# ABCB1 – ATP binding cassette subfamily B member 1, Chlorocebus sabaeus

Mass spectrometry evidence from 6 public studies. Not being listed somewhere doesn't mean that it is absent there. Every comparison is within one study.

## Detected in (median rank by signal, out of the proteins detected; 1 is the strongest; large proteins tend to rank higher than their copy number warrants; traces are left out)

- Vero E6 cells — rank 310 of 5100 (2 studies, 120 to 500)
- Vero E6 cells (Chlorocebus sabaeus with Severe acute respiratory syndrome coronavirus 2) — rank 200 of 1600 (5 studies, 170 to 580)
- COS-7 cells — rank 990 of 7900 (1 study)